## Hat1 (Histone acetyltransferase type B catalytic subunit), Rattus norvegicus [Q5M939]

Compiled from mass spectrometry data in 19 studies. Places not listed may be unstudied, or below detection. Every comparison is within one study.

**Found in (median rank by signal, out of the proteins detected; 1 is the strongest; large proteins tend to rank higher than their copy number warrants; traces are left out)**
* heart primordium; rank 810 of 7200 (1 study)
* primitive heart tube; rank 880 of 7100 (1 study)
* thymus; rank 810 of 3800 (1 study)
* astrocytes; rank 850 of 3700 (1 study)
* cultured neuronal cells; rank 1300 of 6300 (1 study)
* C6 cells; rank 760 of 1300 (1 study)
* PC12 cells; rank 1400 of 3700 (2 studies, 1100 to 1800)
* R28 cells; rank 1600 of 4200 (1 study)
* RCS cells; rank 1600 of 3400 (1 study)
* INS-1 832/13 cells; rank 1700 of 3200 (1 study)
* INS-1E cells; rank 3000 of 10000 (1 study)
* testis; rank 1700 of 2900 (3 studies, 1700 to 2600)
* INS-1 cells; rank 2400 of 5000 (1 study)
* NR8383 cells; rank 3300 of 6000 (1 study)
* cardiomyocytes; rank 3800 of 5500 (1 study)

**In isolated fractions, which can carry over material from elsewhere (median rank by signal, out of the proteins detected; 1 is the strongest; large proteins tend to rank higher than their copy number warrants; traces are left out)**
* INS-1E cells, cytoplasm; rank 1500 of 6800 (1 study)

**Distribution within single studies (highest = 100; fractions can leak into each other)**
* fractions of INS-1E cells: cytoplasm 100, whole 35, nucleus 3, membranes 3

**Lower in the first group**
* angiotumoroid (tumor cells plus microvascular fragments) vs tumor cell spheroid, in angiotumoroids of primary rat breast tumor cells co-cultured with adipose-derived microvascular fragments in low-attachment culture vs spheroids of primary rat breast tumor cells grown in low-attachment culture: 5.6x (n=4)
* Torin1 vs untreated, Fam134a knockout, in rat RCS chondrosarcoma cells: 1.6x (n=4)

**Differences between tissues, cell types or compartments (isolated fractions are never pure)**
* defect callus with scaffold vs contralateral bone, diabetic rats, 21 days, in femoral bone tissue of rats: 2x lower (n=4)
* cytoplasm vs total lysate, in Rattus norvegicus INS-1E cells: 2.1x higher (n=3)
* membrane fraction vs total lysate, in Rattus norvegicus INS-1E cells: 14x lower (n=3)
* nucleus vs total lysate, in Rattus norvegicus INS-1E cells: 12x lower (n=3)